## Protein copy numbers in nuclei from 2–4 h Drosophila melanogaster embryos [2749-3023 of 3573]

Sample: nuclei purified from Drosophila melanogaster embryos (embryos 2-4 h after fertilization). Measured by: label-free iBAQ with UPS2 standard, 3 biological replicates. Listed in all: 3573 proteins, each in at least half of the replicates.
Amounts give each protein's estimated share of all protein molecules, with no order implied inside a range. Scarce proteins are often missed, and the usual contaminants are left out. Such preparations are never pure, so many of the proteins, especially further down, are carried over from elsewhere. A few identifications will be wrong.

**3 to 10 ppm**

| Symbol | Protein name |
| --- | --- |
| 18w-RA | RT09901p |
| Acbp7 | LD25952p |
| alien | COP9 signalosome complex subunit 2 |
| ana1 | Anastral spindle 1, isoform A |
| Argk1 | Arginine kinase 1 |
| armi | Probable RNA helicase armi |
| Arpc3A | Actin-related protein 2/3 complex subunit 3 |
| ash1 | Histone-lysine N-methyltransferase ash1 |
| Atat | Alpha-tubulin N-acetyltransferase 1 |
| Atpalpha | Sodium/potassium-transporting ATPase subunit alpha |
| ATPCL | ATP-citrate synthase |
| ATPsynCF6 | ATP synthase-coupling factor 6, mitochondrial |
| BcDNA:GH03217 | GH03217p |
| Bckdhb | 2-oxoisovalerate dehydrogenase subunit beta, mitochondrial |
| botv | Exostosin-3 |
| BP1002 | HDC14659 |
| BthD | Selenoprotein BthD |
| Cda5 | Chitin deacetylase-like 5, isoform F |
| CdGAPr | GTPase-activating protein CdGAPr |
| ced-6 | PTB domain-containing adapter protein ced-6 |
| Cep135 | Cep135, isoform A |
| CG10321 | CG10321 |
| CG10803 | CG10803, isoform B |
| CG1116 | CG1116, isoform A |
| CG12091 | CG12091, isoform B |
| CG1218 | Histone PARylation factor 1-like |
| CG14207 | CG14207, isoform D |
| CG17018-RC | CG17018, isoform A |
| CG17141 | Mitochondrial ribosome-associated GTPase 1 |
| CG2182 | Gametogenetin-binding protein 2-like |
| CG3038 | CG3038 |
| CG3209 | CG3209, isoform E |
| CG32163 | CG32163, isoform A |
| CG32756 | CG32756, isoform B |
| CG3563-RA | MIP14010p |
| CG40045 | CG40045, isoform D |
| CG42240-RA | CG42240, isoform A |
| CG4294-RB | LD07143p |
| CG4300-RB | RH50948p |
| CG4554 | GM01751p |
| CG4662 | CG4662, isoform B |
| Cg4707 | LD29879p |
| CG5555 | CG5555, isoform A |
| CG5872 | CG5872, isoform A |
| CG5989 | CG5989, isoform C |
| CG6401 | CG6401, isoform A |
| CG8950 | CG8950, isoform A |
| CG9328 | CG9328, isoform B |
| CG9331 | CG9331, isoform B |
| cl | Thioredoxin domain-containing protein 17 |
| Cont-RA | RT02589p |
| Cp19 | Chorion protein S19 |
| CSN6 | COP9 signalosome complex subunit 6 |
| cue | Protein cueball |
| D6W4L2 | Myosin light chain alkali |
| danr | Protein distal antenna-related |
| Dmel\CG10527 | Farnesoic acid O-methyl transferase domain-containing protein |
| Dmel\CG12713 | CDAN1-interacting nuclease 1 |
| Dmel\CG14480 | AT07420p |
| Dmel\CG14834 | AT11423p |
| Dmel\CG3342 | GH18625p |
| Dmel\CG3548 | Regulatory protein zeste |
| Dmel\CG4230 | GH16729p |
| Dmel\CG4914 | LP11612p |
| Dmel\CG4942 | LD38503p |
| Dmel\CG6425 | LD14717p |
| Dmel\CG7810 | LD46912p |
| Dmel\CG8281 | GM10231p |
| Dmtn | Dementin, isoform G |
| Dna2 | DNA replication ATP-dependent helicase/nuclease |
| dsx-c73A | Doublesex cognate 73A |
| dy | Transmembrane protein |
| E2f1 | Transcription factor E2f1 |
| ECSIT | Evolutionarily conserved signaling intermediate in Toll pathway, mitochondrial |
| Ect4 | Ectoderm-expressed 4, isoform D |
| eEFSec | Eukaryotic translation elongation factor, selenocysteine-specific |
| EndoU | Uridylate-specific endoribonuclease EndoU |
| Fancm | DEAD-box ATP-dependent DNA helicase Fancm |
| fat-spondin | Fat-spondin |
| Fibp | AFGF intracellular binding protein |
| Fis1 | Mitochondrial fission 1 protein |
| flr | Actin-interacting protein 1 |
| fu | Serine/threonine-protein kinase fused |
| G9a | EG:BACR37P7.2 protein |
| GCC185 | FI04457p |
| gcl | Protein germ cell-less |
| Git | ARF GTPase-activating protein Git |
| GPHR | Golgi pH regulator |
| gsb-n/prd | Protein gooseberry-neuro |
| hep | Dual specificity mitogen-activated protein kinase kinase hemipterous |
| HERC2 | Probable E3 ubiquitin-protein ligase HERC2 |
| HipHop | HP1-HOAP-interacting protein |
| Hmu | Adipocyte plasma membrane-associated protein Hemomucin |
| Ho | Heme oxygenase |
| Idh3a | Probable isocitrate dehydrogenase [NAD] subunit alpha, mitochondrial |
| Ilk | Integrin linked kinase, isoform A |
| Klp31E | Kinesin-like protein |
| l(2)10685 | NOL1/NOP2/Sun domain family member 4 |
| l(3)L1231 | LD12755p |
| LanB1 | Laminin subunit beta-1 |
| Lap1 | Protein lap1 |
| Magi | LD27118p |
| Mctp | Multiple C2 and transmembrane domain-containing protein |
| Meics | Meiotic central spindle, isoform B |
| Mekk1 | Mekk1, isoform D |
| Men | Malic enzyme |
| mi | LD45221p |
| MICU1 | Calcium uptake protein 1 homolog, mitochondrial |
| Mnt | Mnt, isoform K |
| Mppa | Mitochondrial-processing peptidase subunit alpha |
| mRpL48 | Mitochondrial ribosomal protein L48, isoform A |
| mRpL49 | Large ribosomal subunit protein mL49 |
| mRpS2 | Small ribosomal subunit protein uS2m |
| MSL2 | Male-specific lethal 2 |
| mspo | M-spondin |
| Mulk | Acylglycerol kinase, mitochondrial |
| ND-13A | CG8680, isoform A |
| Ndg | Nidogen |
| ndl | Serine protease ndl |
| Noa36 | Zinc finger protein 330 homolog |
| Nprl3 | GATOR complex protein NPRL3 |
| ORF | ORF |
| oxt | Xylosyltransferase oxt |
| Pal1 | Peptidyl-alpha-hydroxyglycine alpha-amidating lyase 1 |
| pall | LD34623p |
| pan | Protein pangolin, isoforms A/H/I/S |
| par-6 | LD29223p |
| Pcl | Polycomb protein Pcl |
| Pdi | Protein disulfide-isomerase |
| Pdk | [Pyruvate dehydrogenase (acetyl-transferring)] kinase, mitochondrial |
| Pgk | Phosphoglycerate kinase |
| ph-d | Polyhomeotic distal, isoform A |
| phol | LD31045p |
| pira | FI06413p |
| Pof | Protein painting of fourth |
| PP2A-B | PP2A-B, isoform C |
| qua | Villin-like protein quail |
| Rab1 | FI01544p |
| Rab5 | Ras-related protein Rab5 |
| Ranbp16 | Ran-binding protein 16 |
| Rb97D | Ribonucleoprotein RB97D |
| Rbf | Retinoblastoma family protein |
| Rcd4 | Protein PPP1R35 homolog |
| Rev1 | DNA repair protein Rev1 |
| RhoGAP54D | IP16137p |
| RhoGAP92B | Rho GTPase-activating protein 92B |
| RhoGAP93B | Rho GTPase-activating protein 39 |
| rictor | FI03615p |
| rno | PHD finger protein rhinoceros |
| Rpn12 | 26S proteasome regulatory complex subunit p30 |
| ScpX | Sterol carrier protein 2 |
| scrib | Protein lap4 |
| sea | Citrate transport protein |
| Sema2a | Semaphorin-2A |
| shn | Transcription factor |
| Sk2 | sphingosine kinase |
| sl | Phosphoinositide phospholipase C |
| slx1 | Structure-specific endonuclease subunit SLX1 homolog |
| sm | Smooth, isoform M |
| Snm1 | LD28027p |
| snz | FI21262p1 |
| spel1 | DNA mismatch repair protein spellchecker 1 |
| Spn43Ab | FI01422p |
| ssp3 | Short spindle 3, isoform B |
| stck | LIM domain-containing protein |
| Synj | SD04710p |
| tamo | Protein tamozhennic |
| Tdg | G/T mismatch-specific thymine DNA glycosylase |
| tgo | Aryl hydrocarbon receptor nuclear translocator homolog |
| trk | Protein trunk |
| ttm50 | Mitochondrial import inner membrane translocase subunit TIM50-C |
| tud | Protein tudor |
| VhaAC45 | V-type proton ATPase subunit S1 |
| Vrp1 | GH25793p |
| Wdr92 | IP21091p |
| Yif1 | Protein YIF1 |
| yrt | Yurt delta |

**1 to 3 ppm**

| Symbol | Name |
| --- | --- |
| ana3 | Protein rotatin homolog |
| Aos1 | Smt3 activating enzyme 1 |
| aPKC | Atypical protein kinase C |
| BEST:CK02656 | RE02452p |
| Cds | Phosphatidate cytidylyltransferase, photoreceptor-specific |
| CG10347 | CG10347, isoform A |
| CG11200 | Carbonyl reductase, isoform A |
| CG12581-RA | CG12581, isoform A |
| CG13126 | CG13126, isoform B |
| CG14646 | LD39811p |
| CG14722 | WD repeat-containing protein 55 homolog |
| CG18137 | CG4004, isoform B |
| CG2852 | Peptidyl-prolyl cis-trans isomerase |
| CG31224 | CG31224, isoform A |
| CG34408 | CG34408, isoform D |
| CG3857 | Protein SMG9 |
| CG44005 | CG44005, isoform A |
| CG5114 | CG5114, isoform A |
| CG7110 | CG7110, isoform B |
| CG7183 | CG7183, isoform A |
| CG7376 | CG7376, isoform A |
| CG8003 | CG8003, isoform A |
| CG8177 | Anion exchange protein |
| CG8204 | AT23078p |
| CG8671 | CG8671-PB, isoform B |
| Cnx99A | AT22968p |
| cpo | Protein couch potato |
| CSN3 | COP9 signalosome complex subunit 3 |
| CSN5 | COP9 signalosome complex subunit 5 |
| dLEM3 | LD14822p |
| dlp | Dally-like, isoform C |
| Dmel\CG6254 | LD13728p |
| Dmel\CG7730 | LD31138p |
| Duox | Dual oxidase |
| EG:66A1.3 | CG12184, isoform C |
| Eph | Eph receptor tyrosine kinase, isoform B |
| fdl | Probable beta-hexosaminidase fdl |
| Fkbp59 | FK506-binding protein 59 |
| fne | Found in neurons, isoform D |
| GILT2 | GILT-like protein 2 |
| hppy | Mitogen-activated protein kinase kinase kinase kinase |
| Hsc70Cb | CG6603-PA, isoform A |
| Hsp60A | Heat shock protein 60A |
| Iml1 | GATOR complex protein Iml1 |
| Jra | Transcription factor Jra |
| Kaz | E3 ubiquitin-protein transferase MAEA |
| krz | Kurtz arrestin |
| LIMK1 | LIM domain kinase 1 |
| Liprin-alpha | LD33094p |
| LTV1 | Protein LTV1 homolog |
| mahj | Protein mahjong |
| mib2 | RING-type E3 ubiquitin transferase |
| Mical | [F-actin]-monooxygenase Mical |
| mim | Missing-in-metastasis, isoform B |
| Mlc2 | Myosin regulatory light chain 2 |
| mms4 | Methyl methanesulfonate sensitivity 4 ortholog |
| Mrtf | Myocardin-related transcription factor |
| Msh6 | Probable DNA mismatch repair protein Msh6 |
| mTerf3 | Transcription termination factor 3, mitochondrial |
| muskelin | Muskelin, isoform C |
| Npl4 | Nuclear protein localization protein 4 homolog |
| Nrd1 | FI23714p1 |
| nub/pdm2 | Protein nubbin |
| Osi6 | Osiris 6 |
| Pdk1 | 3-phosphoinositide-dependent protein kinase 1 |
| Pex1 | Peroxisomal ATPase PEX1 |
| Phgdh | GH03305p |
| Pi3K68D | LD28067p |
| Pkn | Serine/threonine-protein kinase N |
| png | non-specific serine/threonine protein kinase |
| PolG1 | DNA polymerase subunit gamma-1, mitochondrial |
| Pp2B-14D/CanA-14F | Serine/threonine-protein phosphatase 2B catalytic subunit 2 |
| PpV | Serine/threonine-protein phosphatase 6 catalytic subunit |
| Ptr | Patched-related, isoform A |
| Rab3GAP1 | Rab3 GTPase-activating protein catalytic subunit |
| Rab6 | Ras-related protein Rab6 |
| raskol | Ras GTPase-activating protein raskol |
| Rcd6 | LD20239p |
| Rnmt | mRNA cap guanine-N(7) methyltransferase |
| rogdi | Protein rogdi |
| Rok | Rho kinase, isoform D |
| rtet | BcDNA.LD28419 |
| SCCRO | DCN1-like protein 1 |
| sicily | NADH dehydrogenase (ubiquinone) complex I, assembly factor 6 homolog |
| spas | Spastin |
| Src64B | Tyrosine-protein kinase Src64B |
| stai | Stathmin-1 |
| Suv3 | ATP-dependent RNA helicase SUV3 homolog, mitochondrial |
| sws | Neuropathy target esterase sws |
| Tet | Methylcytosine dioxygenase TET |
| Torsin | Torsin-like protein |
| Trax-RB | AT12926p |
| trio-RA | LP19492p |
| Uch | Ubiquitin carboxyl-terminal hydrolase |
| Ugt302C1 | GM04645p |
| Vamp7 | Vesicle-associated membrane protein 7 |
| Vha68-2 | V-type proton ATPase catalytic subunit A isoform 2 |
| xit | Probable dolichyl pyrophosphate Glc1Man9GlcNAc2 alpha-1,3-glucosyltransferase |